# NRPB10, DNA-directed RNA polymerases II, IV and V subunit 10 in Arabidopsis thaliana [Q8LFJ6]

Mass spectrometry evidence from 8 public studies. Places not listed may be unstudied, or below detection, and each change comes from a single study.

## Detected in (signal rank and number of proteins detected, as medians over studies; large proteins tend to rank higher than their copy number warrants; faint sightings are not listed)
- seed  #3400 of 7800 (1 study)
- whole plant  #3600 of 7600 (2 studies, 2900 to 4400)
- seedling  #3300 of 4900 (3 studies, 2400 to 4000)

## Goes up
- seeds of Arabidopsis thaliana accession Col-0; imbibed (48 h) vs freshly harvested seeds, polysomal fraction: 9.9× (n=3)

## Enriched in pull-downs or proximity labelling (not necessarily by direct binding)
- anti-FLAG pull-downs from flowers of Arabidopsis thaliana; NRPD1-3xFLAG pull-down vs nrpd1-3 mutant without tag: quantified only in NRPD1 WT (n=3)